CLIC2 (Chloride intracellular channel protein) in Canis lupus [J9P6I3]

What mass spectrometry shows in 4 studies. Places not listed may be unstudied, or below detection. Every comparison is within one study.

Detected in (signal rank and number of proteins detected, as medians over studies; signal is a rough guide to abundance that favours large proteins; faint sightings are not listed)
endothelial colony-forming cells	no. 1800 of 7200 (1 study)

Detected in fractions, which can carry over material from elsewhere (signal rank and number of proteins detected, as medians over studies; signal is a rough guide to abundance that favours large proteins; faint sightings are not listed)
MDCK cells, extracellular vesicles	no. 55 of 570 (1 study)

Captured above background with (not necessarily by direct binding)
Pals1-APEX2-EGFP with H2O2 (0 min) vs no-peroxide control — streptavidin pull-downs of APEX2 proximity-labelled proteins from MDCK-II cells — 7-fold (n=3)
Pals1-APEX2-EGFP (0 min) vs NES-APEX2 control — streptavidin pull-downs of APEX2 proximity-labelled proteins from MDCK-II cells — 2.1-fold (n=4)

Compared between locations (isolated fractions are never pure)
duodenum vs stomach — gastrointestinal mucus from dogs — quantified only in Stomach (n=2)